## Candida albicans HRT2, Sugar phosphate phosphatase

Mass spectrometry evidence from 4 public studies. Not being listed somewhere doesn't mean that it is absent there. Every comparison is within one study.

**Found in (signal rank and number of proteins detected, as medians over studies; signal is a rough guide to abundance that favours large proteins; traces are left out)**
- cultured cells; #660 of 3600 (3 studies, 260 to 750)
- bone marrow-derived macrophages (Mus musculus with Candida albicans); #3300 of 9300 (1 study)

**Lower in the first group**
- Lee medium vs YNB minimal medium — Candida albicans SC5314 cells — 2.2-fold (n=4)
- Spider medium vs YNB minimal medium — Candida albicans SC5314 cells — 3.2-fold (n=4)